Mus musculus Rnf17 – RING finger protein 17 [Q99MV7]

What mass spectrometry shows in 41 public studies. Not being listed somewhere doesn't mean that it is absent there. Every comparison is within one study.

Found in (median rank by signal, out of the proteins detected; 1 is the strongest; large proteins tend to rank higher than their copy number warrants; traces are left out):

  spermatocytes; #470 of 7000 (1 study)
  round spermatids; #590 of 6100 (2 studies, 320 to 870)
  spermatogonia; #760 of 5900 (2 studies, 660 to 860)
  testis; #1300 of 5500 (8 studies, middle half 960 to 1600)
  gastruloids; #1900 of 5000 (1 study)
  cortical GFP-negative cells; #1900 of 3900 (2 studies)
  embryonic stem cells; #2200 of 5300 (18 studies, middle half 1700 to 2600)
  IMG microglial cells; #4800 of 8300 (1 study)
  pluripotent stem cells; #4800 of 7000 (1 study)

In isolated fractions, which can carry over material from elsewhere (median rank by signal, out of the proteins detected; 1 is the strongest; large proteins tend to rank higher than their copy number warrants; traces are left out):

  pachytene/diplotene/diakinesis spermatocytes, chromatin; #160 of 2000 (1 study)

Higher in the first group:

  48 h of epiblast-like cell induction vs untreated, in mouse embryonic stem cells (E14TG2a) differentiated towards epiblast-like cells: 1.6-fold (n=4)
  2i + LIF medium vs serum + LIF medium, in 46C mouse embryonic stem cells: 1.6-fold (n=2)
  cold (5 °C) vs thermoneutral (30 °C), 3 weeks, in subcutaneous white adipose tissue of male C57BL/6J mice: 2.1-fold (n=5)

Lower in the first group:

  72 h of epiblast-like cell induction vs untreated, in mouse embryonic stem cells (E14TG2a) differentiated towards epiblast-like cells: 1.7-fold (n=4)
  2iL to serum/LIF for 7 days vs 2iL, in mouse E14Tg2a embryonic stem cells: 1.6-fold (n=3)
  72 h vs 0 h, in mouse embryonic stem cell-derived gastruloids: 2-fold (n=3)
  96 h vs 0 h, in mouse embryonic stem cell-derived gastruloids: 6.2-fold (n=3)
  120 h vs 0 h, in mouse embryonic stem cell-derived gastruloids: quantified only in 0 h (n=3)
  4F mini-oocytes (day 21) vs in vivo fully grown oocytes, in oocyte-like cells (mini-oocytes) induced in culture from mouse embryonic stem cells vs fully grown oocytes collected from ovaries of mice: 2-fold (n=3)
  8F mini-oocytes (day 21) vs in vivo fully grown oocytes, in oocyte-like cells (mini-oocytes) induced in culture from mouse embryonic stem cells vs fully grown oocytes collected from ovaries of mice: 2.3-fold (n=3)
  postnatal day 15 vs day 10, in oocytes isolated from mouse ovaries: 1.6-fold (n=6)
  round spermatids vs late diplotene spermatocytes, in sorted male germ cells from mouse testis: 1.6-fold (n=3)
  human aromatase overexpression (AROM+) vs wild type, in testis of 11-month-old male mice: 1.9-fold (n=3)
  Stra8-Cre Rnu11 (U11 snRNA) knockout vs control, in testes of postnatal day 14 mice: 1.8-fold (n=3)

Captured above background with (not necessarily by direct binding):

  FLAG-ADAD2 pull-down from transgenic mice vs wild-type control pull-down, in anti-FLAG pull-downs from testis of adult mice: 15-fold (n=2)

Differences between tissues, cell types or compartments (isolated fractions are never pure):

  BFP-positive vs reporter-negative cells, in FACS-sorted cells from mouse embryonic stem cell-derived gastruloids: 2.2-fold higher (n=3)
  Lgr5-high cells vs Lgr5-low cells, in Mus musculus: 1.6-fold lower (n=12)

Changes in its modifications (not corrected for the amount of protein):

  S381 phosphorylation (Q99MV7): 4OHT induction of cRAF-ErT2 (2 h) vs non-induced, both with DMSO, in Erk1-knockout, Erk2-null mouse embryonic stem cells expressing analogue-sensitive Erk2 Q103A and inducible cRAF-ErT2: 2.8-fold higher (n=3)
  S381 phosphorylation (Q99MV7): 1-NM-PP1 vs DMSO pretreatment, both with 4OHT induction, in Erk1-knockout, Erk2-null mouse embryonic stem cells expressing analogue-sensitive Erk2 Q103A and inducible cRAF-ErT2: 2.2-fold lower (n=3)